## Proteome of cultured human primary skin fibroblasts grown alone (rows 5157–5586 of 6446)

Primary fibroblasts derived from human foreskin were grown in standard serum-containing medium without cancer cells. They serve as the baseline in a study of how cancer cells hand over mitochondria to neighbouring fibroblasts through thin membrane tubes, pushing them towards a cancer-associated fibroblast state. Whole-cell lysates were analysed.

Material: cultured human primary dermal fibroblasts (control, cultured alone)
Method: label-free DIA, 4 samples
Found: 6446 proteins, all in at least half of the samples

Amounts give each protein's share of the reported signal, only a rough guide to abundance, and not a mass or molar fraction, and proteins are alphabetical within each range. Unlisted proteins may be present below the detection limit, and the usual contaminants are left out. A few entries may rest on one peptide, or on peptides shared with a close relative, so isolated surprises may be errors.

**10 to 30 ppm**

| gene name | protein name |
| --- | --- |
| ADAMTS2 | A disintegrin and metalloproteinase with thrombospondin motifs 2 |
| ANAPC5 | Anaphase-promoting complex subunit 5 |
| ANK2 | Ankyrin-2 |
| ATG101 | Autophagy-related protein 101 |
| ATG5 | Autophagy protein 5 |
| BAG3 | BAG family molecular chaperone regulator 3 |
| BMPR1A | Bone morphogenetic protein receptor type-1A |
| C19orf47 | Uncharacterized protein C19orf47 |
| CCDC9B | Coiled-coil domain-containing protein 9B |
| CFAP43 | Cilia- and flagella-associated protein 43 |
| COMMD7 | COMM domain-containing protein 7 |
| COX7A2L | Cytochrome c oxidase subunit 7A2-like, mitochondrial |
| CRELD2 | Protein disulfide isomerase CRELD2 |
| CWC25 | Pre-mRNA-splicing factor CWC25 homolog |
| CXCL12 | Stromal cell-derived factor 1 |
| DAB2IP | Disabled homolog 2-interacting protein |
| DDX60 | Probable ATP-dependent RNA helicase DDX60 |
| DHX37 | Probable ATP-dependent RNA helicase DHX37 |
| DNAAF5 | Dynein axonemal assembly factor 5 |
| EI24 | Etoposide-induced protein 2.4 homolog |
| ELF1 | ETS-related transcription factor Elf-1 |
| EXT2 | Exostosin-2 |
| FBXO28 | F-box only protein 28 |
| GPATCH4 | G patch domain-containing protein 4 |
| HIKESHI | Protein Hikeshi |
| HPS6 | BLOC-2 complex member HPS6 |
| IFT140 | Intraflagellar transport protein 140 homolog |
| IGFBP6 | Insulin-like growth factor-binding protein 6 |
| INTS1 | Integrator complex subunit 1 |
| ITPKC | Inositol-trisphosphate 3-kinase C |
| LAGE3 | EKC/KEOPS complex subunit LAGE3 |
| MED17 | Mediator of RNA polymerase II transcription subunit 17 |
| MEF2D | Myocyte-specific enhancer factor 2D |
| MFSD14A | Hippocampus abundant transcript 1 protein |
| MFSD6 | Major facilitator superfamily domain-containing protein 6 |
| MGARP | Protein MGARP |
| MIX23 | Protein MIX23 |
| MON1B | Vacuolar fusion protein MON1 homolog B |
| MTX1 | Metaxin-1 |
| NDN | Necdin |
| NDUFC2-KCTD14/NDUFC2 | NADH dehydrogenase [ubiquinone] 1 subunit C2, isoform 2 |
| NDUFV2 | NADH dehydrogenase [ubiquinone] flavoprotein 2, mitochondrial |
| PPP3CB | Serine/threonine-protein phosphatase 2B catalytic subunit beta isoform |
| SACS | Sacsin |
| SLC9A9 | Sodium/hydrogen exchanger 9 |
| SYNPO | Synaptopodin |
| TAF6L | TAF6-like RNA polymerase II p300/CBP-associated factor-associated factor 65 kDa subunit 6L |
| TAPT1 | Transmembrane anterior posterior transformation protein 1 homolog |
| TEFM | Transcription elongation factor, mitochondrial |
| TFDP1 | Transcription factor Dp-1 |
| TNFRSF12A | Tumor necrosis factor receptor superfamily member 12A |
| TOM1L1 | TOM1-like protein 1 |
| TRIM26 | Tripartite motif-containing protein 26 |
| TRMU | Mitochondrial tRNA-specific 2-thiouridylase 1 |
| UBE2F | NEDD8-conjugating enzyme UBE2F |
| UBR2 | E3 ubiquitin-protein ligase UBR2 |
| UTP6 | U3 small nucleolar RNA-associated protein 6 homolog |
| ZCCHC24 | Zinc finger CCHC domain-containing protein 24 |
| ZNF346 | Zinc finger protein 346 |

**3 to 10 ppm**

| gene | name |
| --- | --- |
| ABHD17B | Alpha/beta hydrolase domain-containing protein 17B |
| ABL1 | Tyrosine-protein kinase ABL1 |
| ACAP1 | Arf-GAP with coiled-coil, ANK repeat and PH domain-containing protein 1 |
| ACOT2 | Acyl-coenzyme A thioesterase 2, mitochondrial |
| ADAM12 | Disintegrin and metalloproteinase domain-containing protein 12 |
| ADAM17 | Disintegrin and metalloproteinase domain-containing protein 17 |
| ADCY2 | Adenylate cyclase type 2 |
| AFF4 | AF4/FMR2 family member 4 |
| AFG2B | ATPase family gene 2 protein homolog B |
| AGO3 | Protein argonaute-3 |
| AKR1C2 | Aldo-keto reductase family 1 member C2 |
| AMOTL2 | Angiomotin-like protein 2 |
| AMPD3 | AMP deaminase 3 |
| ANKZF1 | tRNA endonuclease ANKZF1 |
| AP4S1 | AP-4 complex subunit sigma-1 |
| AP5Z1 | AP-5 complex subunit zeta-1 |
| APCDD1 | Protein APCDD1 |
| APOBEC3G | DNA dC->dU-editing enzyme APOBEC-3G |
| APTX | Aprataxin |
| ARHGAP31 | Rho GTPase-activating protein 31 |
| ARID5B | AT-rich interactive domain-containing protein 5B |
| ARRDC1 | Arrestin domain-containing protein 1 |
| ASAP3 | Arf-GAP with SH3 domain, ANK repeat and PH domain-containing protein 3 |
| ATG2A | Autophagy-related protein 2 homolog A |
| ATG4A | Cysteine protease ATG4A |
| ATRN | Attractin |
| B4GAT1 | Beta-1,4-glucuronyltransferase 1 |
| BAG6 | Large proline-rich protein BAG6 |
| BAIAP2 | BAR/IMD domain-containing adapter protein 2 |
| BCAM | Basal cell adhesion molecule |
| BCAS3 | BCAS3 microtubule associated cell migration factor |
| BCKDHB | 2-oxoisovalerate dehydrogenase subunit beta, mitochondrial |
| BCKDK | Branched-chain alpha-ketoacid dehydrogenase kinase |
| BECN1 | Beclin-1 |
| BOD1L1 | Biorientation of chromosomes in cell division protein 1-like 1 |
| BRD1 | Bromodomain-containing protein 1 |
| CAMSAP1 | Calmodulin-regulated spectrin-associated protein 1 |
| CARD19 | Caspase recruitment domain-containing protein 19 |
| CASTOR2 | Cytosolic arginine sensor for mTORC1 subunit 2 |
| CBL | E3 ubiquitin-protein ligase CBL |
| CCDC137 | Coiled-coil domain-containing protein 137 |
| CCDC51 | Mitochondrial potassium channel |
| CCN3 | CCN family member 3 |
| CD274 | Programmed cell death 1 ligand 1 |
| CDA | Cytidine deaminase |
| CDCA8 | Borealin |
| CDK17 | Cyclin-dependent kinase 17 |
| CENPB | Major centromere autoantigen B |
| CENPE | Centromere-associated protein E |
| CFAP97 | Cilia- and flagella-associated protein 97 |
| CHAMP1 | Chromosome alignment-maintaining phosphoprotein 1 |
| CHKB | Choline/ethanolamine kinase |
| CHRAC1 | Chromatin accessibility complex protein 1 |
| CHST13 | Carbohydrate sulfotransferase 13 |
| CLCN6 | H(+)/Cl(-) exchange transporter 6 |
| CLGN | Calmegin |
| CLIC2 | Chloride intracellular channel protein 2 |
| CMSS1 | Protein CMSS1 |
| COG6 | Conserved oligomeric Golgi complex subunit 6 |
| COG7 | Conserved oligomeric Golgi complex subunit 7 |
| COL15A1 | Collagen alpha-1(XV) chain |
| COL9A1 | Collagen alpha-1(IX) chain |
| CPA4 | Carboxypeptidase A4 |
| CRTC2 | CREB-regulated transcription coactivator 2 |
| CSNK1E | Casein kinase I isoform epsilon |
| CTSV | Cathepsin L2 |
| CUEDC1 | CUE domain-containing protein 1 |
| CWC22 | Pre-mRNA-splicing factor CWC22 homolog |
| CYP7B1 | Cytochrome P450 7B1 |
| DCAF11 | DDB1- and CUL4-associated factor 11 |
| DDX55 | ATP-dependent RNA helicase DDX55 |
| DDX60L | Probable ATP-dependent RNA helicase DDX60-like |
| DHPS | Deoxyhypusine synthase |
| DHX40 | Probable ATP-dependent RNA helicase DHX40 |
| DIP2A | Disco-interacting protein 2 homolog A |
| DNAJB9 | DnaJ homolog subfamily B member 9 |
| DNASE1L1 | Deoxyribonuclease-1-like 1 |
| DNLZ | DNL-type zinc finger protein |
| DOCK6 | Dedicator of cytokinesis protein 6 |
| DPP8 | Dipeptidyl peptidase 8 |
| DVL1 | Segment polarity protein dishevelled homolog DVL-1 |
| DYM | Dymeclin |
| DYRK1A | Dual specificity tyrosine-phosphorylation-regulated kinase 1A |
| EEF1AKMT2 | EEF1A lysine methyltransferase 2 |
| EHMT1 | Histone-lysine N-methyltransferase EHMT1 |
| EHMT2 | Histone-lysine N-methyltransferase EHMT2 |
| EIF1AD | Probable RNA-binding protein EIF1AD |
| ELOF1 | Transcription elongation factor 1 homolog |
| EMC8 | ER membrane protein complex subunit 8 |
| ENSEMBL:ENSBTAP00000023055 | (Bos taurus) 68 kDa protein |
| ENSEMBL:ENSBTAP00000034412 | (Bos taurus) similar to C4b-binding protein alpha chain |
| EPSTI1 | Epithelial-stromal interaction protein 1 |
| ERCC2 | General transcription and DNA repair factor IIH helicase subunit XPD |
| ERCC5 | DNA excision repair protein ERCC-5 |
| ESF1 | ESF1 homolog |
| EXT1 | Exostosin-1 |
| F2R | Proteinase-activated receptor 1 |
| FAM107B | Protein FAM107B |
| FAM111A | Serine protease FAM111A |
| FAM219B | Protein FAM219B |
| FCHSD1 | F-BAR and double SH3 domains protein 1 |
| FGF1 | Fibroblast growth factor 1 |
| FMNL1 | Formin-like protein 1 |
| GALK2 | N-acetylgalactosamine kinase |
| GCLC | Glutamate--cysteine ligase catalytic subunit |
| GDAP1 | Ganglioside-induced differentiation-associated protein 1 |
| GEM | GTP-binding protein GEM |
| GK2 | Glycerol kinase 2 |
| GOLM1 | Golgi membrane protein 1 |
| GPAM | Glycerol-3-phosphate acyltransferase 1, mitochondrial |
| GPN3 | GPN-loop GTPase 3 |
| GRAMD1A | Protein Aster-A |
| GRB10 | Growth factor receptor-bound protein 10 |
| GRK4 | G protein-coupled receptor kinase 4 |
| GSTZ1 | Maleylacetoacetate isomerase |
| GTF3C1 | General transcription factor 3C polypeptide 1 |
| HACL1 | 2-hydroxyacyl-CoA lyase 1 |
| HARS2 | Histidine--tRNA ligase, mitochondrial |
| HAS2 | Hyaluronan synthase 2 |
| HAX1 | HCLS1-associated protein X-1 |
| HDDC2 | 5'-deoxynucleotidase HDDC2 |
| HEATR5B | HEAT repeat-containing protein 5B |
| HEATR6 | HEAT repeat-containing protein 6 |
| HLA-G | HLA class I histocompatibility antigen, alpha chain G |
| HMGN4 | High mobility group nucleosome-binding domain-containing protein 4 |
| HPS3 | BLOC-2 complex member HPS3 |
| HSD11B1 | 11-beta-hydroxysteroid dehydrogenase 1 |
| HSF1/HSF2 | Heat shock factor protein 1 |
| HSPB7 | Heat shock protein beta-7 |
| IFI44L | Interferon-induced protein 44-like |
| IKBKE | Inhibitor of nuclear factor kappa-B kinase subunit epsilon |
| IL13RA2 | Interleukin-13 receptor subunit alpha-2 |
| IL17RA | Interleukin-17 receptor A |
| IMPACT | Protein IMPACT |
| INA | Alpha-internexin |
| ING1 | Inhibitor of growth protein 1 |
| INTS12 | Integrator complex subunit 12 |
| INTS14 | Integrator complex subunit 14 |
| INTS6 | Integrator complex subunit 6 |
| IQSEC1 | IQ motif and SEC7 domain-containing protein 1 |
| IRAG1 | Inositol 1,4,5-triphosphate receptor associated 1 |
| IRAK1 | Interleukin-1 receptor-associated kinase 1 |
| IRAK3 | Interleukin-1 receptor-associated kinase 3 |
| JUNB | Transcription factor JunB |
| KATNAL1 | Katanin p60 ATPase-containing subunit A-like 1 |
| KCMF1 | E3 ubiquitin-protein ligase KCMF1 |
| KIF16B | Kinesin-like protein KIF16B |
| KIF1C | Kinesin-like protein KIF1C |
| KLHL42 | Kelch-like protein 42 |
| KLHL7 | Kelch-like protein 7 |
| KMT2A | Histone-lysine N-methyltransferase 2A |
| KNOP1 | Lysine-rich nucleolar protein 1 |
| KPTN | KICSTOR complex protein kaptin |
| LCMT2 | tRNA wybutosine-synthesizing protein 4 |
| LHFPL2 | LHFPL tetraspan subfamily member 2 protein |
| LIG1 | DNA ligase 1 |
| LIG4 | DNA ligase 4 |
| LIMD2 | LIM domain-containing protein 2 |
| LPCAT4 | Lysophospholipid acyltransferase LPCAT4 |
| LPIN1 | Phosphatidate phosphatase LPIN1 |
| LPIN3 | Phosphatidate phosphatase LPIN3 |
| LRRC41 | Leucine-rich repeat-containing protein 41 |
| LRRC8C | Volume-regulated anion channel subunit LRRC8C |
| LRWD1 | Leucine-rich repeat and WD repeat-containing protein 1 |
| LTBP1 | Latent-transforming growth factor beta-binding protein 1 |
| MAGED4 | Melanoma-associated antigen D4 |
| MAP7D3 | MAP7 domain-containing protein 3 |
| MAPK13 | Mitogen-activated protein kinase 13 |
| MBOAT2 | Membrane-bound glycerophospholipid O-acyltransferase 2 |
| MCC | Colorectal mutant cancer protein |
| MEGF8 | Multiple epidermal growth factor-like domains protein 8 |
| MEX3D | RNA-binding protein MEX3D |
| MIB2 | E3 ubiquitin-protein ligase MIB2 |
| MORC2 | ATPase MORC2 |
| MPP1 | 55 kDa erythrocyte membrane protein |
| MRFAP1 | MORF4 family-associated protein 1 |
| MRPL53 | Large ribosomal subunit protein mL53 |
| MRPS10 | Small ribosomal subunit protein uS10m |
| MSRB3 | Methionine-R-sulfoxide reductase B3 |
| MTCL1 | Microtubule cross-linking factor 1 |
| MTR | Methionine synthase |
| MYCBP2 | E3 ubiquitin-protein ligase MYCBP2 |
| NAB1 | NGFI-A-binding protein 1 |
| NAGA | Alpha-N-acetylgalactosaminidase |
| NBEAL1 | Neurobeachin-like protein 1 |
| NCAPG2 | Condensin-2 complex subunit G2 |
| NCOA3 | Nuclear receptor coactivator 3 |
| NDUFB11 | NADH dehydrogenase [ubiquinone] 1 beta subcomplex subunit 11, mitochondrial |
| NELFE | Negative elongation factor E |
| NFAT5 | Nuclear factor of activated T-cells 5 |
| NKRF | NF-kappa-B-repressing factor |
| NRBP2 | Nuclear receptor-binding protein 2 |
| NSRP1 | Nuclear speckle splicing regulatory protein 1 |
| NUP42 | Nucleoporin NUP42 |
| NVL | Nuclear valosin-containing protein-like |
| OASL | 2'-5'-oligoadenylate synthase-like protein |
| ORAI3 | Protein orai-3 |
| ORC2 | Origin recognition complex subunit 2 |
| OSBPL1A | Oxysterol-binding protein-related protein 1 |
| OTULIN | Ubiquitin thioesterase otulin |
| P4HTM | Transmembrane prolyl 4-hydroxylase |
| PACS2 | Phosphofurin acidic cluster sorting protein 2 |
| PACSIN3 | Protein kinase C and casein kinase substrate in neurons protein 3 |
| PAFAH2 | Platelet-activating factor acetylhydrolase 2, cytoplasmic |
| PARP10 | Protein mono-ADP-ribosyltransferase PARP10 |
| PDCD2 | Programmed cell death protein 2 |
| PDE4DIP | Myomegalin |
| PDSS2 | All trans-polyprenyl-diphosphate synthase PDSS2 |
| PDZRN3 | E3 ubiquitin-protein ligase PDZRN3 |
| PEDS1 | Plasmanylethanolamine desaturase 1 |
| PEX13 | Peroxisomal membrane protein PEX13 |
| PFKFB2 | 6-phosphofructo-2-kinase/fructose-2,6-bisphosphatase 2 |
| PGAP4 | GPI-N-acetylgalactosamine transferase PGAP4 |
| PGM5 | Phosphoglucomutase-like protein 5 |
| PHETA2 | Sesquipedalian-2 |
| PHF14 | PHD finger protein 14 |
| PHF21A | PHD finger protein 21A |
| PHF3 | PHD finger protein 3 |
| PHYHD1 | Phytanoyl-CoA dioxygenase domain-containing protein 1 |
| PIKFYVE | 1-phosphatidylinositol 3-phosphate 5-kinase |
| PKIG | cAMP-dependent protein kinase inhibitor gamma |
| PMS2P11 | Putative postmeiotic segregation increased 2-like protein 11 |
| PNKD | Probable thioesterase PNKD |
| POLA1 | DNA polymerase alpha catalytic subunit |
| POLR2K | DNA-directed RNA polymerases I, II, and III subunit RPABC4 |
| POM121 | Nuclear envelope pore membrane protein POM 121 |
| POMT2 | Protein O-mannosyl-transferase 2 |
| POP4 | Ribonuclease P protein subunit p29 |
| PPP1R13L | RelA-associated inhibitor |
| PPP1R2/PPP1R2B | Protein phosphatase inhibitor 2 |
| PPP6R1 | Serine/threonine-protein phosphatase 6 regulatory subunit 1 |
| PRORP | Mitochondrial ribonuclease P catalytic subunit |
| PRPF38B | Pre-mRNA-splicing factor 38B |
| PRUNE2 | Protein prune homolog 2 |
| PSEN2 | Presenilin-2 |
| PTAR1 | Protein prenyltransferase alpha subunit repeat-containing protein 1 |
| PTPRA | Receptor-type tyrosine-protein phosphatase alpha |
| RAB3A | Ras-related protein Rab-3A |
| RALBP1 | RalA-binding protein 1 |
| RANBP6 | Ran-binding protein 6 |
| RAPGEF6 | Rap guanine nucleotide exchange factor 6 |
| RASAL2 | Ras GTPase-activating protein nGAP |
| REL | Proto-oncogene c-Rel |
| RFX1 | MHC class II regulatory factor RFX1 |
| RGN | Regucalcin |
| RGP1 | RAB6A-GEF complex partner protein 2 |
| RGS10 | Regulator of G-protein signaling 10 |
| RHBDF1 | Inactive rhomboid protein 1 |
| RIC1 | Guanine nucleotide exchange factor subunit RIC1 |
| RIF1 | Telomere-associated protein RIF1 |
| RILPL1 | RILP-like protein 1 |
| RIPK3 | Receptor-interacting serine/threonine-protein kinase 3 |
| RNASEH2B | Ribonuclease H2 subunit B |
| RNF123 | E3 ubiquitin-protein ligase RNF123 |
| RNF20 | E3 ubiquitin-protein ligase BRE1A |
| RNF214 | RING finger protein 214 |
| RPIA | Ribose-5-phosphate isomerase |
| RPP40 | Ribonuclease P protein subunit p40 |
| RREB1 | Ras-responsive element-binding protein 1 |
| RUSF1 | RUS family member 1 |
| RXRB | Retinoic acid receptor RXR-beta |
| RYBP | RING1 and YY1-binding protein |
| SBNO1 | Protein strawberry notch homolog 1 |
| SCRN2 | Secernin-2 |
| SDC1 | Syndecan-1 |
| SECISBP2 | Selenocysteine insertion sequence-binding protein 2 |
| SELENON | Selenoprotein N |
| SEMA5A | Semaphorin-5A |
| SEMA7A | Semaphorin-7A |
| SEPTIN5 | Septin-5 |
| SEPTIN6 | Septin-6 |
| SERPING1 | Plasma protease C1 inhibitor |
| SESN2 | Sestrin-2 |
| SFT2D3 | Vesicle transport protein SFT2C |
| SGF29 | SAGA-associated factor 29 |
| SGPP1 | Sphingosine-1-phosphate phosphatase 1 |
| SH2D5 | SH2 domain-containing protein 5 |
| SH3BP2 | SH3 domain-binding protein 2 |
| SHROOM1 | Protein Shroom1 |
| SHROOM3 | Protein Shroom3 |
| SIPA1L1 | Signal-induced proliferation-associated 1-like protein 1 |
| SLC20A2 | Sodium-dependent phosphate transporter 2 |
| SLC23A2 | Solute carrier family 23 member 2 |
| SLC25A25 | Mitochondrial adenyl nucleotide antiporter SLC25A25 |
| SLC29A1 | Equilibrative nucleoside transporter 1 |
| SLC4A7 | Sodium bicarbonate cotransporter 3 |
| SLC6A9 | Sodium- and chloride-dependent glycine transporter 1 |
| SLC7A11 | Cystine/glutamate transporter |
| SLC8A1 | Sodium/calcium exchanger 1 |
| SLIT2 | Slit homolog 2 protein |
| SMC1B | Structural maintenance of chromosomes protein 1B |
| SMG1 | Serine/threonine-protein kinase SMG1 |
| SNUPN | Snurportin-1 |
| SNX14 | Sorting nexin-14 |
| SPAG1 | Sperm-associated antigen 1 |
| SPDL1 | Protein Spindly |
| SPEN | Msx2-interacting protein |
| SRCAP | Helicase SRCAP |
| SSH1 | Protein phosphatase Slingshot homolog 1 |
| ST3GAL2 | CMP-N-acetylneuraminate-beta-galactosamide-alpha-2,3-sialyltransferase 2 |
| ST7 | Suppressor of tumorigenicity 7 protein |
| STARD3 | StAR-related lipid transfer protein 3 |
| STARD3NL | STARD3 N-terminal-like protein |
| STIM2 | Stromal interaction molecule 2 |
| STK17A | Serine/threonine-protein kinase 17A |
| STK38L | Serine/threonine-protein kinase 38-like |
| STX17 | Syntaxin-17 |
| STX6 | Syntaxin-6 |
| SUDS3 | Sin3 histone deacetylase corepressor complex component SDS3 |
| SUGP1 | SURP and G-patch domain-containing protein 1 |
| SYF2 | Pre-mRNA-splicing factor SYF2 |
| TAOK2 | Serine/threonine-protein kinase TAO2 |
| TARBP2 | RISC-loading complex subunit TARBP2 |
| TBC1D10A | TBC1 domain family member 10A |
| TBPL1 | TATA box-binding protein-like 1 |
| TCF12 | Transcription factor 12 |
| TCF20 | Transcription factor 20 |
| TDRD3 | Tudor domain-containing protein 3 |
| TEKT2 | Tektin-2 |
| TENT4B | Terminal nucleotidyltransferase 4B |
| TEP1 | Telomerase protein component 1 |
| TGOLN2 | Trans-Golgi network integral membrane protein 2 |
| TLK2 | Serine/threonine-protein kinase tousled-like 2 |
| TMEM185A/TMEM185B | Transmembrane protein 185A |
| TMEM208 | Transmembrane protein 208 |
| TMEM237 | Transmembrane protein 237 |
| TMEM41A | Transmembrane protein 41A |
| TNFRSF10B | Tumor necrosis factor receptor superfamily member 10B |
| TNRC6B | Trinucleotide repeat-containing gene 6B protein |
| TRAF3IP2 | E3 ubiquitin ligase TRAF3IP2 |
| TRAF7 | E3 ubiquitin-protein ligase TRAF7 |
| TRAFD1 | TRAF-type zinc finger domain-containing protein 1 |
| TRIM47 | E3 ubiquitin-protein ligase TRIM47 |
| TSC1 | Hamartin |
| TSR3 | 18S rRNA aminocarboxypropyltransferase |
| TTC17 | Tetratricopeptide repeat protein 17 |
| TTC28 | Tetratricopeptide repeat protein 28 |
| TTC38 | Tetratricopeptide repeat protein 38 |
| TTF2 | Transcription termination factor 2 |
| TTI1 | TELO2-interacting protein 1 homolog |
| TTPAL | Alpha-tocopherol transfer protein-like |
| TUBGCP5 | Gamma-tubulin complex component 5 |
| TVP23B | Golgi apparatus membrane protein TVP23 homolog B |
| TXLNG | Gamma-taxilin |
| TYW3 | tRNA wybutosine-synthesizing protein 3 homolog |
| UBE2S | Ubiquitin-conjugating enzyme E2 S |
| UCHL3 | Ubiquitin carboxyl-terminal hydrolase isozyme L3 |
| UHRF2 | E3 ubiquitin-protein ligase UHRF2 |
| URI1 | Unconventional prefoldin RPB5 interactor 1 |
| USP13 | Ubiquitin carboxyl-terminal hydrolase 13 |
| USP18 | Ubl carboxyl-terminal hydrolase 18 |
| USP34 | Ubiquitin carboxyl-terminal hydrolase 34 |
| USP53 | Ubiquitin carboxyl-terminal hydrolase 53 |
| UVRAG | UV radiation resistance-associated gene protein |
| VEZT | Vezatin |
| VHL | von Hippel-Lindau disease tumor suppressor |
| VLDLR | Very low-density lipoprotein receptor |
| VPS25 | Vacuolar protein-sorting-associated protein 25 |
| VPS37A | Vacuolar protein sorting-associated protein 37A |
| WDFY2 | WD repeat and FYVE domain-containing protein 2 |
| WDR47 | WD repeat-containing protein 47 |
| WDR76 | WD repeat-containing protein 76 |
| XRCC4 | DNA repair protein XRCC4 |
| XYLT1 | Xylosyltransferase 1 |
| ZCRB1 | Zinc finger CCHC-type and RNA-binding motif-containing protein 1 |
| ZDHHC5 | Palmitoyltransferase ZDHHC5 |
| ZEB1 | Zinc finger E-box-binding homeobox 1 |
| ZHX1 | Zinc fingers and homeoboxes protein 1 |
| ZMYM4 | Zinc finger MYM-type protein 4 |
| ZMYND8 | MYND-type zinc finger-containing chromatin reader ZMYND8 |
| ZNF787 | Zinc finger protein 787 |